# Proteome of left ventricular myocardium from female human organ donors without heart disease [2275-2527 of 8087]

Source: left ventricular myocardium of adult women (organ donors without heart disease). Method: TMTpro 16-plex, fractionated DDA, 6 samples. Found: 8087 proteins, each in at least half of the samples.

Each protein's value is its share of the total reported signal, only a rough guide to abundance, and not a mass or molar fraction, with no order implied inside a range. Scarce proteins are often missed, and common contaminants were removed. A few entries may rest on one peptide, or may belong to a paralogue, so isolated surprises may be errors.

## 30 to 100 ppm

| Gene | Protein |
| --- | --- |
| ABCC1 | Multidrug resistance-associated protein 1 |
| ACAD10 | Acyl-CoA dehydrogenase family member 10 |
| ACAD11 | Acyl-CoA dehydrogenase family member 11 |
| ACBD3 | Golgi resident protein GCP60 |
| ACOX1 | Peroxisomal acyl-coenzyme A oxidase 1 |
| ACOX2 | Peroxisomal acyl-coenzyme A oxidase 2 |
| ACTB | Actin, cytoplasmic 1 |
| AGPS | Alkyldihydroxyacetonephosphate synthase, peroxisomal |
| AIP | AH receptor-interacting protein |
| AKT1 | RAC-alpha serine/threonine-protein kinase |
| ALDH18A1 | Delta-1-pyrroline-5-carboxylate synthase |
| AP1B1 | AP-1 complex subunit beta-1 |
| AP1G1 | AP-1 complex subunit gamma-1 |
| APOC3 | Apolipoprotein C-III |
| ARFGEF2 | Brefeldin A-inhibited guanine nucleotide-exchange protein 2 |
| ARHGEF12 | Rho guanine nucleotide exchange factor 12 |
| ARHGEF6 | Rho guanine nucleotide exchange factor 6 |
| ARMCX2 | Armadillo repeat-containing X-linked protein 2 |
| ARPIN | Arpin |
| ATAD3A | ATPase family AAA domain-containing protein 3A |
| ATP1B3 | Sodium/potassium-transporting ATPase subunit beta-3 |
| ATP6V1H | V-type proton ATPase subunit H |
| BABAM1 | BRISC and BRCA1-A complex member 1 |
| BAG5 | BAG family molecular chaperone regulator 5 |
| BICD2 | Protein bicaudal D homolog 2 |
| BPNT2 | Golgi-resident adenosine 3',5'-bisphosphate 3'-phosphatase |
| BTF3 | Transcription factor BTF3 |
| BUB3 | Mitotic checkpoint protein BUB3 |
| C8A | Complement component C8 alpha chain |
| C8G | Complement component C8 gamma chain |
| CA3 | Carbonic anhydrase 3 |
| CBR3 | Carbonyl reductase [NADPH] 3 |
| CD63 | CD63 antigen |
| CDC5L | Cell division cycle 5-like protein |
| CERS6 | Ceramide synthase 6 |
| CERT1 | Ceramide transfer protein |
| CMC2 | COX assembly mitochondrial protein 2 homolog |
| COA6 | Cytochrome c oxidase assembly factor 6 homolog |
| COA7 | Cytochrome c oxidase assembly factor 7 |
| COL3A1 | Collagen alpha-1(III) chain |
| COPS8 | COP9 signalosome complex subunit 8 |
| CORO6 | Coronin-6 |
| COX19 | Cytochrome c oxidase assembly protein COX19 |
| COX8A | Cytochrome c oxidase subunit 8A, mitochondrial |
| CPPED1 | Serine/threonine-protein phosphatase CPPED1 |
| CPQ | Carboxypeptidase Q |
| CRADD | Death domain-containing protein CRADD |
| CTSG | Cathepsin G |
| CUTA | Protein CutA |
| DAPK3 | Death-associated protein kinase 3 |
| DBN1 | Drebrin |
| DFFA | DNA fragmentation factor subunit alpha |
| DHRS7B | Dehydrogenase/reductase SDR family member 7B |
| DIAPH2 | Protein diaphanous homolog 2 |
| DLG1 | Disks large homolog 1 |
| DRG2 | Developmentally-regulated GTP-binding protein 2 |
| DSC2 | Desmocollin-2 |
| DTYMK | Thymidylate kinase |
| EDC4 | Enhancer of mRNA-decapping protein 4 |
| EFL1 | Elongation factor-like GTPase 1 |
| EGLN1 | Egl nine homolog 1 |
| EIF2B2 | Translation initiation factor eIF2B subunit beta |
| EMD | Emerin |
| EPB41L3 | Band 4.1-like protein 3 |
| EPM2A |  |
| ERGIC3 | Endoplasmic reticulum-Golgi intermediate compartment protein 3 |
| EXOC3 | Exocyst complex component 3 |
| FAH | Fumarylacetoacetase |
| FAM114A1 | Protein NOXP20 |
| FAM185A | Protein FAM185A |
| FARS2 | Phenylalanine--tRNA ligase, mitochondrial |
| FILIP1L | Filamin A-interacting protein 1-like |
| FKBP15 | FK506-binding protein 15 |
| FUNDC2 | FUN14 domain-containing protein 2 |
| GATM | Glycine amidinotransferase, mitochondrial |
| GBP1 | Guanylate-binding protein 1 |
| GGCT | Gamma-glutamylcyclotransferase |
| GGT5 | Glutathione hydrolase 5 proenzyme |
| GIMAP1 | GTPase IMAP family member 1 |
| GIMAP4 | GTPase IMAP family member 4 |
| GIMAP8 | GTPase IMAP family member 8 |
| GMPPA | Mannose-1-phosphate guanylyltransferase regulatory subunit alpha |
| GNA11 | Guanine nucleotide-binding protein subunit alpha-11 |
| GNS | N-acetylglucosamine-6-sulfatase |
| GOLGA5 | Golgin subfamily A member 5 |
| GPNMB | Transmembrane glycoprotein NMB |
| HABP2 | Factor VII-activating protease |
| HAPLN1 | Hyaluronan and proteoglycan link protein 1 |
| HAX1 | HCLS1-associated protein X-1 |
| HEXA | Beta-hexosaminidase subunit alpha |
| HIGD1A | HIG1 domain family member 1A, mitochondrial |
| HIP1R | Huntingtin-interacting protein 1-related protein |
| HNMT | Histamine N-methyltransferase |
| HTATIP2 | Protein HTATIP2 |
| ICAM1 | Intercellular adhesion molecule 1 |
| IFI16 | Gamma-interferon-inducible protein 16 |
| ILF2 | Interleukin enhancer-binding factor 2 |
| INPP5A | Inositol polyphosphate-5-phosphatase A |
| IQGAP2 | Ras GTPase-activating-like protein IQGAP2 |
| ISCA1 | Iron-sulfur cluster assembly 1 homolog, mitochondrial |
| IST1 | IST1 homolog |
| ITSN2 | Intersectin-2 |
| JMJD7 | Bifunctional peptidase and (3S)-lysyl hydroxylase JMJD7 |
| KIAA1217 | Sickle tail protein homolog |
| LAMTOR5 | Ragulator complex protein LAMTOR5 |
| LHPP | Phospholysine phosphohistidine inorganic pyrophosphate phosphatase |
| LIMA1 | LIM domain and actin-binding protein 1 |
| LMOD3 | Leiomodin-3 |
| LRBA | Lipopolysaccharide-responsive and beige-like anchor protein |
| LRRC14B | Leucine-rich repeat-containing protein 14B |
| LRSAM1 | E3 ubiquitin-protein ligase LRSAM1 |
| LSM4 | U6 snRNA-associated Sm-like protein LSm4 |
| LSM6 | U6 snRNA-associated Sm-like protein LSm6 |
| LSM7 | U6 snRNA-associated Sm-like protein LSm7 |
| LYRM4 | LYR motif-containing protein 4 |
| MAGED2 | Melanoma-associated antigen D2 |
| MECP2 | Methyl-CpG-binding protein 2 |
| MIEN1 | Migration and invasion enhancer 1 |
| MPP7 | MAGUK p55 subfamily member 7 |
| MPRIP | Myosin phosphatase Rho-interacting protein |
| MRC2 | C-type mannose receptor 2 |
| MRPL16 | Large ribosomal subunit protein uL16m |
| MRPL22 | Large ribosomal subunit protein uL22m |
| MRPL30 | Large ribosomal subunit protein uL30m |
| MRPL33 | Large ribosomal subunit protein bL33m |
| MRPL35 | Large ribosomal subunit protein bL35m |
| MRPL4 | Large ribosomal subunit protein uL4m |
| MRPL40 | Large ribosomal subunit protein mL40 |
| MRPL44 | Large ribosomal subunit protein mL44 |
| MRPL49 | Large ribosomal subunit protein mL49 |
| MRPL50 | Large ribosomal subunit protein mL50 |
| MRRF | Ribosome-recycling factor, mitochondrial |
| MSRB3 | Methionine-R-sulfoxide reductase B3 |
| MT-CYB | Cytochrome b |
| MT-ND2 | NADH-ubiquinone oxidoreductase chain 2 |
| MTA2 | Metastasis-associated protein MTA2 |
| MTFR1L | Mitochondrial fission regulator 1-like |
| MTHFS | 5-formyltetrahydrofolate cyclo-ligase |
| MTMR9 | Myotubularin-related protein 9 |
| MTRES1 | Mitochondrial transcription rescue factor 1 |
| MYH1 | Myosin-1 |
| MYO1D | Unconventional myosin-Id |
| NAGA | Alpha-N-acetylgalactosaminidase |
| NLN | Neurolysin, mitochondrial |
| NRBP1 | Nuclear receptor-binding protein |
| NUBP1 | Cytosolic Fe-S cluster assembly factor NUBP1 |
| NUBP2 | Cytosolic Fe-S cluster assembly factor NUBP2 |
| NUDT2 | Bis(5'-nucleosyl)-tetraphosphatase [asymmetrical] |
| NUP214 | Nuclear pore complex protein Nup214 |
| OSBPL1A | Oxysterol-binding protein-related protein 1 |
| OXR1 | Oxidation resistance protein 1 |
| PAIP1 | Polyadenylate-binding protein-interacting protein 1 |
| PALM2 |  |
| PARS2 | Probable proline--tRNA ligase, mitochondrial |
| PCM1 | Pericentriolar material 1 protein |
| PDCD6 | Programmed cell death protein 6 |
| PDCL3 | Phosducin-like protein 3 |
| PDS5B | Sister chromatid cohesion protein PDS5 homolog B |
| PFN2 | Profilin-2 |
| PGLYRP2 | N-acetylmuramoyl-L-alanine amidase |
| PGRMC1 | Membrane-associated progesterone receptor component 1 |
| PHKG1 | Phosphorylase b kinase gamma catalytic chain, skeletal muscle/heart isoform |
| PIGT | GPI-anchor transamidase component PIGT |
| PIK3R1 | Phosphatidylinositol 3-kinase regulatory subunit alpha |
| PLEKHA2 | Pleckstrin homology domain-containing family A member 2 |
| PLIN1 | Perilipin-1 |
| PLN | Phospholamban |
| PLOD1 | Procollagen-lysine,2-oxoglutarate 5-dioxygenase 1 |
| PLOD3 | Multifunctional procollagen lysine hydroxylase and glycosyltransferase LH3 |
| PNPLA6 | Patatin-like phospholipase domain-containing protein 6 |
| POLR2A | DNA-directed RNA polymerase II subunit RPB1 |
| POLR2B | DNA-directed RNA polymerase II subunit RPB2 |
| POPDC2 | Popeye domain-containing protein 2 |
| PPP6C | Serine/threonine-protein phosphatase 6 catalytic subunit |
| PRDX4 | Peroxiredoxin-4 |
| PRODH | Proline dehydrogenase 1, mitochondrial |
| PTK2 | Focal adhesion kinase 1 |
| PVR | Poliovirus receptor |
| RAB11FIP5 | Rab11 family-interacting protein 5 |
| RAB5B | Ras-related protein Rab-5B |
| RAE1 | mRNA export factor RAE1 |
| RALA | Ras-related protein Ral-A |
| RANBP3 | Ran-binding protein 3 |
| RBBP9 | Serine hydrolase RBBP9 |
| RBM39 | RNA-binding protein 39 |
| RELA | Transcription factor p65 |
| RGN | Regucalcin |
| RPS20 | Small ribosomal subunit protein uS10 |
| RUFY1 | RUN and FYVE domain-containing protein 1 |
| S100A10 | Protein S100-A10 |
| SAFB | Scaffold attachment factor B1 |
| SARNP | SAP domain-containing ribonucleoprotein |
| SCN7A | Sodium channel protein type 7 subunit alpha |
| SDHAF4 | Succinate dehydrogenase assembly factor 4, mitochondrial |
| SEC63 | Translocation protein SEC63 homolog |
| SEPTIN8 | Septin-8 |
| SERPINB9 | Serpin B9 |
| SFXN3 | Sideroflexin-3 |
| SH3BGRL3 | SH3 domain-binding glutamic acid-rich-like protein 3 |
| SLC25A10 | Mitochondrial dicarboxylate carrier |
| SLC25A13 | Electrogenic aspartate/glutamate antiporter SLC25A13, mitochondrial |
| SLC35A4 |  |
| SLC4A3 | Anion exchange protein 3 |
| SMYD5 | Protein-lysine N-trimethyltransferase SMYD5 |
| SNRPB2 | U2 small nuclear ribonucleoprotein B'' |
| SNX3 | Sorting nexin-3 |
| SON | Protein SON |
| SORBS3 | Vinexin |
| SORT1 | Sortilin |
| SPAG7 | Sperm-associated antigen 7 |
| SRPRB | Signal recognition particle receptor subunit beta |
| SSR1 | Translocon-associated protein subunit alpha |
| STAM | Signal transducing adapter molecule 1 |
| STAMBP | STAM-binding protein |
| STEAP4 | Metalloreductase STEAP4 |
| STMN1 | Stathmin |
| STT3A | Dolichyl-diphosphooligosaccharide--protein glycosyltransferase subunit STT3A |
| STX12 | Syntaxin-12 |
| STXBP6 | Syntaxin-binding protein 6 |
| SUPT5H | Transcription elongation factor SPT5 |
| SYNRG | Synergin gamma |
| TARS3 | Threonine--tRNA ligase 2, cytoplasmic |
| TBC1D1 | TBC1 domain family member 1 |
| TBC1D15 | TBC1 domain family member 15 |
| TCOF1 | Treacle protein |
| THUMPD1 | THUMP domain-containing protein 1 |
| TIPRL | TIP41-like protein |
| TMED2 | Transmembrane emp24 domain-containing protein 2 |
| TMEM109 | Voltage-gated monoatomic cation channel TMEM109 |
| TMEM30A | Cell cycle control protein 50A |
| TMX2 | Thioredoxin-related transmembrane protein 2 |
| TOMM20 | Mitochondrial import receptor subunit TOM20 homolog |
| TTC38 | Tetratricopeptide repeat protein 38 |
| TUBB3 | Tubulin beta-3 chain |
| UBE2D1 | Ubiquitin-conjugating enzyme E2 D1 |
| UBE2I | SUMO-conjugating enzyme UBC9 |
| UBE2K | Ubiquitin-conjugating enzyme E2 K |
| UBE4B | Ubiquitin conjugation factor E4 B |
| UBL5 | Ubiquitin-like protein 5 |
| UCHL1 | Ubiquitin carboxyl-terminal hydrolase isozyme L1 |
| UGDH | UDP-glucose 6-dehydrogenase |
| UQCR10 | Cytochrome b-c1 complex subunit 9 |
| USP13 | Ubiquitin carboxyl-terminal hydrolase 13 |
| VPS37A | Vacuolar protein sorting-associated protein 37A |
| VPS4B | Vacuolar protein sorting-associated protein 4B |
| VTI1B | Vesicle transport through interaction with t-SNAREs homolog 1B |
| WASHC4 | WASH complex subunit 4 |
| WDR61 |  |
| YBX3 | Y-box-binding protein 3 |
| YKT6 | Synaptobrevin homolog YKT6 |
| ZC3H15 | Zinc finger CCCH domain-containing protein 15 |
| ZW10 | Centromere/kinetochore protein zw10 homolog |
| ZZEF1 | Zinc finger ZZ-type and EF-hand domain-containing protein 1 |